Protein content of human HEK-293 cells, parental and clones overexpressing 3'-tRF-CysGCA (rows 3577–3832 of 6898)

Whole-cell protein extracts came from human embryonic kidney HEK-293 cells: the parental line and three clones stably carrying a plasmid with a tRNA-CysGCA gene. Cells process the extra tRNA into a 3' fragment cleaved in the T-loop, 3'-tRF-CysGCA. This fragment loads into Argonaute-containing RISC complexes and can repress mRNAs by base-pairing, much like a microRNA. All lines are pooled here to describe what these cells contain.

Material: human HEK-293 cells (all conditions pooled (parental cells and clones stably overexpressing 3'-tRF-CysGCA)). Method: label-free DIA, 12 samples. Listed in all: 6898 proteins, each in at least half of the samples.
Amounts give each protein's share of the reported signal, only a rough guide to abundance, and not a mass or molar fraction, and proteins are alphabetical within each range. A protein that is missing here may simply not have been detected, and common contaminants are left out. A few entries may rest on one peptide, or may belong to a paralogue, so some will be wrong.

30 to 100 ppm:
* AACS Acetoacetyl-CoA synthetase
* ABHD11 sn-1-specific diacylglycerol lipase ABHD11
* ABI1 Abl interactor 1
* ACBD5 Acyl-CoA-binding domain-containing protein 5
* ACOT8 Acyl-coenzyme A thioesterase 8
* ACSL1 Long-chain-fatty-acid--CoA ligase 1
* ACTR10 Actin-related protein 10
* AGO3/AGO1/AGO2 Protein argonaute-3
* ALG1 Chitobiosyldiphosphodolichol beta-mannosyltransferase
* ANAPC1 Anaphase-promoting complex subunit 1
* ANK3/ANK2/ANK1 Ankyrin-3
* AP3M2/AP3M1 AP-3 complex subunit mu-2
* APC Adenomatous polyposis coli protein
* ARAF Serine/threonine-protein kinase A-Raf
* ARHGEF12 Rho guanine nucleotide exchange factor 12
* ARK2N Protein ARK2N
* ARL2BP ADP-ribosylation factor-like protein 2-binding protein
* ARRB2 Beta-arrestin-2
* ASL Argininosuccinate lyase
* AURKA Aurora kinase A
* AURKB Aurora kinase B
* BAK1 Bcl-2 homologous antagonist/killer
* BCAT1 Branched-chain-amino-acid aminotransferase, cytosolic
* BLTP3A Bridge-like lipid transfer protein family member 3A
* BMP8A/BMP8B Bone morphogenetic protein 8A
* BNIP1 Vesicle transport protein SEC20
* C11orf98 Uncharacterized protein C11orf98
* C3 Complement C3
* C8orf82 UPF0598 protein C8orf82
* CAMK1/CAMK1D Calcium/calmodulin-dependent protein kinase type 1
* CAMLG Guided entry of tail-anchored proteins factor CAMLG
* CAMSAP3 Calmodulin-regulated spectrin-associated protein 3
* CARHSP1 Calcium-regulated heat-stable protein 1
* CASP2 Caspase-2
* CBL E3 ubiquitin-protein ligase CBL
* CBLB E3 ubiquitin-protein ligase CBL-B
* CCDC43 Coiled-coil domain-containing protein 43
* CDC20 Cell division cycle protein 20 homolog
* CDK12 Cyclin-dependent kinase 12
* CDKN2AIP CDKN2A-interacting protein
* CEPT1 Choline/ethanolaminephosphotransferase 1
* CHD1 Chromodomain-helicase-DNA-binding protein 1
* CHD1L Chromodomain-helicase-DNA-binding protein 1-like
* CHM Rab proteins geranylgeranyltransferase component A 1
* CHMP1B Charged multivesicular body protein 1b
* CHTOP Chromatin target of PRMT1 protein
* CIAO2A Cytosolic iron-sulfur assembly component 2A
* CLN5 Bis(monoacylglycero)phosphate synthase CLN5
* CNOT10 CCR4-NOT transcription complex subunit 10
* COMMD9 COMM domain-containing protein 9
* COQ3 Ubiquinone biosynthesis O-methyltransferase, mitochondrial
* COX6A1 Cytochrome c oxidase subunit 6A1, mitochondrial
* CTH Cystathionine gamma-lyase
* CWF19L2 CWF19-like protein 2
* CYBC1 Cytochrome b-245 chaperone 1
* DBR1 Lariat debranching enzyme
* DDX49 Probable ATP-dependent RNA helicase DDX49
* DDX51 ATP-dependent RNA helicase DDX51
* DHPS Deoxyhypusine synthase
* DHX29 ATP-dependent RNA helicase DHX29
* DHX8 ATP-dependent RNA helicase DHX8
* DMAC2L ATP synthase subunit s, mitochondrial
* DNAJC1 DnaJ homolog subfamily C member 1
* DOCK4 Dedicator of cytokinesis protein 4
* DTNB/DTNA Dystrobrevin beta
* DUSP3 Dual specificity protein phosphatase 3
* DVL1P1/DVL1/DVL2/… Putative segment polarity protein dishevelled homolog DVL1P1
* ECSIT Evolutionarily conserved signaling intermediate in Toll pathway, mitochondrial
* EHMT2 Histone-lysine N-methyltransferase EHMT2
* ELOVL4 Very long chain fatty acid elongase 4
* EPB41L1/EPB41L2/EPB41L3 Band 4.1-like protein 1
* ERG28 Ergosterol biosynthetic protein 28 homolog
* ERGIC2 Endoplasmic reticulum-Golgi intermediate compartment protein 2
* FAHD1 Oxaloacetate tautomerase FAHD1, mitochondrial
* FAM120B Constitutive coactivator of peroxisome proliferator-activated receptor gamma
* FAM136A Protein FAM136A
* FAM177A1 Protein FAM177A1
* FAR1 Fatty acyl-CoA reductase 1
* FASTKD5 FAST kinase domain-containing protein 5, mitochondrial
* FBXL20 F-box/LRR-repeat protein 20
* FBXO3 F-box only protein 3
* FKBP15 FK506-binding protein 15
* FKBP9 Peptidyl-prolyl cis-trans isomerase FKBP9
* GGA2 ADP-ribosylation factor-binding protein GGA2
* GGCX Vitamin K-dependent gamma-carboxylase
* GINS2 DNA replication complex GINS protein PSF2
* GNB1L Guanine nucleotide-binding protein subunit beta-like protein 1
* GOLGA7/GOLGA7B Golgin subfamily A member 7
* GOLT1B Vesicle transport protein GOT1B
* GOPC Golgi-associated PDZ and coiled-coil motif-containing protein
* GPCPD1 Glycerophosphocholine phosphodiesterase GPCPD1
* GRIPAP1 GRIP1-associated protein 1
* GSK3B Glycogen synthase kinase-3 beta
* H1-10 Histone H1.10
* H6PD GDH/6PGL endoplasmic bifunctional protein
* HAUS3 HAUS augmin-like complex subunit 3
* HDAC6 Protein deacetylase HDAC6
* HEBP1 Heme-binding protein 1
* HERC2P3/HERC2 Putative HERC2-like protein 3
* HRAS GTPase HRas
* HSPB1 Heat shock protein beta-1
* INTS13 Integrator complex subunit 13
* INTS2 Integrator complex subunit 2
* IPO13 Importin-13
* KIF20A Kinesin-like protein KIF20A
* KIF20B Kinesin-like protein KIF20B
* KLC2 Kinesin light chain 2
* KLHL11 Kelch-like protein 11
* KNSTRN Small kinetochore-associated protein
* KRTCAP2 Dolichyl-diphosphooligosaccharide--protein glycosyltransferase subunit KCP2
* L3HYPDH Trans-3-hydroxy-L-proline dehydratase
* LIN7A/LIN7C Protein lin-7 homolog A
* LIPA Lysosomal acid lipase/cholesteryl ester hydrolase
* LNPEP Leucyl-cystinyl aminopeptidase
* LRCH1 Leucine-rich repeat and calponin homology domain-containing protein 1
* LRP1 Prolow-density lipoprotein receptor-related protein 1
* LRRC8C/LRRC8A Volume-regulated anion channel subunit LRRC8C
* MAD1L1 Mitotic spindle assembly checkpoint protein MAD1
* MALSU1 Mitochondrial assembly of ribosomal large subunit protein 1
* MAN1B1 Endoplasmic reticulum mannosyl-oligosaccharide 1,2-alpha-mannosidase
* MAP7D1 MAP7 domain-containing protein 1
* MAST4/MAST1/MASTL/… Microtubule-associated serine/threonine-protein kinase 4
* MED16 Mediator of RNA polymerase II transcription subunit 16
* MED19 Mediator of RNA polymerase II transcription subunit 19
* MFN1 Mitofusin-1
* MICOS13 MICOS complex subunit MIC13
* MIER1 Mesoderm induction early response protein 1
* MOXD1 DBH-like monooxygenase protein 1
* MRPL16 Large ribosomal subunit protein uL16m
* MRPL54 Large ribosomal subunit protein mL54
* MRPS10 Small ribosomal subunit protein uS10m
* MRPS5 Small ribosomal subunit protein uS5m
* MRRF Ribosome-recycling factor, mitochondrial
* MTMR11 Myotubularin-related protein 11
* MYO1B Unconventional myosin-Ib
* NAA20 N-alpha-acetyltransferase 20
* NDUFA8 NADH dehydrogenase [ubiquinone] 1 alpha subcomplex subunit 8
* NDUFAF3 NADH dehydrogenase [ubiquinone] 1 alpha subcomplex assembly factor 3
* NECAP2 Adaptin ear-binding coat-associated protein 2
* NECTIN2 Nectin-2
* NFKBIB NF-kappa-B inhibitor beta
* NIPSNAP3A Protein NipSnap homolog 3A
* NOP16 Nucleolar protein 16
* NSD2 Histone-lysine N-methyltransferase NSD2
* NUBP2 Cytosolic Fe-S cluster assembly factor NUBP2
* NUDT10/NUDT4B/NUDT11/… Diphosphoinositol polyphosphate phosphohydrolase 3-alpha
* NUMB Protein numb homolog
* P4HA2 Prolyl 4-hydroxylase subunit alpha-2
* PARVA Alpha-parvin
* PCNP PEST proteolytic signal-containing nuclear protein
* PCYOX1L Prenylcysteine oxidase 1-like
* PDE6D Retinal rod rhodopsin-sensitive cGMP 3',5'-cyclic phosphodiesterase subunit delta
* PLCB3 1-phosphatidylinositol 4,5-bisphosphate phosphodiesterase beta-3
* PMVK Phosphomevalonate kinase
* PNKP Bifunctional polynucleotide phosphatase/kinase
* POLR1G DNA-directed RNA polymerase I subunit RPA34
* POLR3B DNA-directed RNA polymerase III subunit RPC2
* PPIL3 Peptidyl-prolyl cis-trans isomerase-like 3
* PPP2R1B Serine/threonine-protein phosphatase 2A 65 kDa regulatory subunit A beta isoform
* PPP6R1 Serine/threonine-protein phosphatase 6 regulatory subunit 1
* PRCC Proline-rich protein PRCC
* PRKD2 Serine/threonine-protein kinase D2
* PRORP Mitochondrial ribonuclease P catalytic subunit
* PRRC2B Protein PRRC2B
* PSME3IP1 PSME3-interacting protein
* PTDSS1 Phosphatidylserine synthase 1
* PTDSS2 Phosphatidylserine synthase 2
* PTP4A1/PTP4A2 Protein tyrosine phosphatase type IVA 1
* PTPRA Receptor-type tyrosine-protein phosphatase alpha
* QSOX2 Sulfhydryl oxidase 2
* RAB23 Ras-related protein Rab-23
* RAB29/RAB32/RAB38 Ras-related protein Rab-7L1
* RAB2B Ras-related protein Rab-2B
* RAB32 Ras-related protein Rab-32
* RAB8B Ras-related protein Rab-8B
* RACGAP1 Rac GTPase-activating protein 1
* RAD18 E3 ubiquitin-protein ligase RAD18
* RBBP9 Serine hydrolase RBBP9
* RBM19 Probable RNA-binding protein 19
* RBM28 RNA-binding protein 28
* RBPJL/RBPJ Recombining binding protein suppressor of hairless-like protein
* RELCH RAB11-binding protein RELCH
* RHOT1 Mitochondrial Rho GTPase 1
* RNASEH2A Ribonuclease H2 subunit A
* RNF114 E3 ubiquitin-protein ligase RNF114
* RNF167 E3 ubiquitin-protein ligase RNF167
* RNF213 E3 ubiquitin-protein ligase RNF213
* RPL37 Large ribosomal subunit protein eL37
* RPP14 Ribonuclease P protein subunit p14
* RPS6KA5 Ribosomal protein S6 kinase alpha-5
* RPTOR Regulatory-associated protein of mTOR
* RRAS/RRAS2 Ras-related protein R-Ras
* RSL24D1 Probable ribosome biogenesis protein RLP24
* RTTN Rotatin
* SCLY Selenocysteine lyase
* SCML1 Sex comb on midleg-like protein 1
* SCP2 Sterol carrier protein 2
* SDF4 45 kDa calcium-binding protein
* SDHD Succinate dehydrogenase [ubiquinone] cytochrome b small subunit, mitochondrial
* SEPTIN10 Septin-10
* SERPINF1 Pigment epithelium-derived factor
* SFXN4 Sideroflexin-4
* SGSH N-sulphoglucosamine sulphohydrolase
* SIRT2 NAD-dependent protein deacetylase sirtuin-2
* SLC27A2 Long-chain fatty acid transport protein 2
* SLC30A9 Proton-coupled zinc antiporter SLC30A9, mitochondrial
* SLC5A6 Sodium-dependent multivitamin transporter
* SPART Spartin
* SPECC1 Cytospin-B
* STEEP1 STING ER exit protein
* STK10/SLK Serine/threonine-protein kinase 10
* STX18 Syntaxin-18
* STX5 Syntaxin-5
* SYVN1 E3 ubiquitin-protein ligase synoviolin
* TBC1D4 TBC1 domain family member 4
* TEX264 Testis-expressed protein 264
* THADA tRNA (32-2'-O)-methyltransferase regulator THADA
* TIA1 Cytotoxic granule associated RNA binding protein TIA1
* TIMM22 Mitochondrial import inner membrane translocase subunit Tim22
* TIMM9 Mitochondrial import inner membrane translocase subunit Tim9
* TMEM184C Transmembrane protein 184C
* TMEM209 Transmembrane protein 209
* TMEM259 Membralin
* TNRC18 Trinucleotide repeat-containing gene 18 protein
* TOR1AIP2 Torsin-1A-interacting protein 2
* TP53BP2 Apoptosis-stimulating of p53 protein 2
* TRAF2 TNF receptor-associated factor 2
* TRAPPC2B/TRAPPC2 Trafficking protein particle complex subunit 2B
* TRIM23 E3 ubiquitin-protein ligase TRIM23
* TRIM27 Zinc finger protein RFP
* TRIP12 E3 ubiquitin-protein ligase TRIP12
* TTC19 Tetratricopeptide repeat protein 19, mitochondrial
* TTC28 Tetratricopeptide repeat protein 28
* TUBB3 Tubulin beta-3 chain
* TWF2 Twinfilin-2
* TYSND1 Peroxisomal leader peptide-processing protease
* UBE2A Ubiquitin-conjugating enzyme E2 A
* UBXN4 UBX domain-containing protein 4
* UBXN6 UBX domain-containing protein 6
* UCK1 Uridine-cytidine kinase 1
* UGGT2/UGGT1 UDP-glucose:glycoprotein glucosyltransferase 2
* UQCRB Cytochrome b-c1 complex subunit 7
* USP16 Ubiquitin carboxyl-terminal hydrolase 16
* USP19 Ubiquitin carboxyl-terminal hydrolase 19
* VKORC1L1 Vitamin K epoxide reductase complex subunit 1-like protein 1
* VPS26B Vacuolar protein sorting-associated protein 26B
* VPS39 Vam6/Vps39-like protein
* VRK3 Serine/threonine-protein kinase VRK3
* VWA8 von Willebrand factor A domain-containing protein 8
* WASHC4 WASH complex subunit 4
* WDR45 WD repeat domain phosphoinositide-interacting protein 4
* YEATS4 YEATS domain-containing protein 4
* YIF1B Protein YIF1B
* YJU2 Splicing factor YJU2
* YRDC Threonylcarbamoyl-AMP synthase
* ZNF830 Zinc finger protein 830